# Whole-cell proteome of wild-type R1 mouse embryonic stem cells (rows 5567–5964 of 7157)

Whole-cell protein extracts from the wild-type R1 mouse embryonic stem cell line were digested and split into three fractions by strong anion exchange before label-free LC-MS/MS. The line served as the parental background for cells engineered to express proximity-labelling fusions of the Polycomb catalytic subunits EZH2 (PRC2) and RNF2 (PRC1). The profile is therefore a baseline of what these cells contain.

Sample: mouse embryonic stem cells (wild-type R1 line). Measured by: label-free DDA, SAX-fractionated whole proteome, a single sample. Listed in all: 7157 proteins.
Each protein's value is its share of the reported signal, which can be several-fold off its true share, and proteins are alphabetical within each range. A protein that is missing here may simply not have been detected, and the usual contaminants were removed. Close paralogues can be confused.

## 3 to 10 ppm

A4galt
Abcb1b
Abcb8
Abcd4
Abcg1
Abhd4
Acap1
Acbd5
Acot13
Aff4
Afg1l
Agap3
Agpat2
Aim2
Akt1s1
Alg10b
Alkbh2
Alkbh4
Alkbh7
Anapc11
Anapc13
Aptx
Arglu1
Arhgap11a
Arv1
Baiap2l1
Baz2b
Bcr
Birc2
Bloc1s4
Bora
Btrc
C6EQK5 (LINE-1 retrotransposable element ORF1 protein)
Cadm1
Cald1
Camlg
Camsap2
Cast
Cbx7
Ccdc102a
Ccdc18
Ccdc186
Ccdc88a
Ccdc93
Cdc42se2
Cdc5lrt1
Cdk16
Cenpm
Cep135
Cep170b
Cep63
Chchd6
Chmp4c
Cib1
Cir1
Cisd3
Clcc1
Clcn6
Clip1
Clk4
Cln5
Cript
Cry2
Csnk1g2
Ctdspl2
Ctsc
Cybc1
D030056L22Rik
Dazl
Ddb2
Ddx25
Dennd11
Dennd2b
Derl2
Dhrs13
Dhrs7
Dnajc15
Dnajc19
Dnmbp
Donson
Dpm3
Dpy19l1
Dtnbp1
Dtwd1
Dus4l
Dusp16
Dxo
Dym
Eapp
Eea1
Eef2kmt
Ehd3
Elf2
Eml3
Entpd5
Entpd6
Eogt
Etv6
Faap100
Fadd
Fam204a
Fam76b
Fastkd1
Fastkd3
Fbxl20
Fbxo11
Fbxw9
Fdx2
Fkbpl
Fnip1
Foxk1
Foxn3
Fyn
Garre1
Gatad1
Gba2
Gbx2
Gen1
Ggt1
Glrx
Gm2a
Gm3604
Gng12
Gns
Gpatch11
Gpkow
Gripap1
Gtf2h5
Gyg1
H2-D1/H2-L
Hlcs
Hs2st1
Hsd17b7
Hsd17b8
Hsdl2
Hvcn1
Hykk
Ift122
Ift27
Ift57
Ift70a1/Ift70a2
Igf1r
Ing1
Ino80e
Inpp5k
Ipmk
Jam2
Jund
Kank1
Katnbl1
Kbtbd11
Kbtbd4
Kctd9
Kdm4b
Kiaa2013
Kif3a
Kif5c
Kif7
Klhdc10
Klhl9
Lemd2
Lgalsl
Lifr
Limd1
Limd2
Lpp
Mapk12
Marchf6
Mboat7
Mcm8
Mecp2
Med13l
Med16
Med30
Med6
Mettl6
Mgat2
Mink1
mKIAA0687
Mlx
Mrgbp
Mrm3
Mterf4
Mtm1
Mtmr6
Mtres1
Myo19
Nabp2
Nbeal2
Nckipsd
Ncs1
Ndufa7
Nefl
Nek4
Nek6
Nes
Nhej1
Nlrp4f
Nme3
Nphp3
Nprl2
Nr2c1
Nr3c1
Nsmaf
Nthl1
Numb
Odc1
Odf2l
Ofd1
Oplah
Optn
Osbpl3
Osgepl1
Palld
Pbx2
Pcgf2
Pcnx3
Pctp
Pdf
Pdss1
Pdzd4
Pex12
Pex13
Phrf1
Phyhipl
Pigx
Plekhf1
Plekhm1
Plscr1
Pnpla8
Polr1h
Polr2f
Pomt1
Pphln1
Ppm1d
Ppp1r1a
Ppp3r1
Prkaa2
Pros1
Prune2
Psmd10
Pten
R3hcc1l
Rab24
Rab3d
Rapgef2
Rara
Rasa3
Rbis
Rbm12b1
Rdh13
Recql4
Rexo1
Rhbdd1
Ric8b
Rint1
Ripk4
Ripor1
Rlim
Rnaset2b/Rnaset2a
Rpp21
S100pbp
Sap25
Saraf
Sav1
Scrn3
Sec61a2
Selenbp1
Serpinb1a
Sgk1
Sgo1
Sh3pxd2b
Sharpin
Siae
Sigirr
Sirt2
Sirt5
Slain2
Slc11a2
Slc12a9
Slc25a32
Slc27a1
Slc30a5
Slc7a7
Smarcc2
Smcr8
Smyd4
Snapc1
Snapc4
Snta1
Sorbs1
Ss18l2
Stard5
Steap3
Stk11ip
Stk25
Stx3
Stx7
Stx8
Szt2
Tab3
Tacc1
Taf3
Tatdn2
Tbc1d22a
Tbck
Tecpr1
Tfb2m
Tfdp2
Thap4
Timm8b
Tmem106b
Tmem168
Tmem19
Tmem222
Tmod2
Tnrc6a
Tom1l1
Traf6
Trim35
Trnau1ap
Tspan9
Ttc38
Tubgcp5
Twnk
Txndc15
Txnl4b
Ube3d
Ubl5
Uprt
Urah
Usp12
Usp33
Wdr20
Wdr44
Wdr45
Wwc1
Xrcc4
Xylb
Yipf5
Yju2b
Zfp280b
Zfp809
Zfp97
Zfyve16
Znf280d
Znf511
Znf516
Znf521
Znf668
Znf740
Znf771
Znhit3
Zswim1

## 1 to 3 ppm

Agpat5
Akt3
Apobec2
Atp11c
B3galt6
Cavin1
Cenpo
Cep97
Clspn
Coq4
Dapk1
Dcun1d3
Def8
Eef1a2
Fam185a
Fbxo7
Gm17067
Gpbp1l1
Hdac5
Hspa4l
Ilrun
Kdm1b
Kif16b
Lpgat1
Mzt2
Ncbp2as2
Nme6
Pclaf
Pip5k1c
Ppp1r18
Rabl2
Rad51b
Radil
Rasgrp2
Septin8
Slc25a26
Slc30a1
Tmem160
Trappc2
Trmt44
Tyw3
Vps72
Zbtb44
Zc2hc1a